Title: rps12 (Small ribosomal subunit protein uS12c), Phaeodactylum tricornutum

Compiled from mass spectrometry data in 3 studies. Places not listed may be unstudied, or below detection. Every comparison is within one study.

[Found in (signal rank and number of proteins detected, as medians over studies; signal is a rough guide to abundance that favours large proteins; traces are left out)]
  cultured cells  rank 730 of 3800 (3 studies, 300 to 1700)
  cultured cells (Phaeodactylum tricornutum with Marinobacter sp.)  rank 1500 of 4300 (1 study)
  cultured cells (Phaeodactylum tricornutum with Rhodophyticola sp.)  rank 1700 of 4600 (1 study)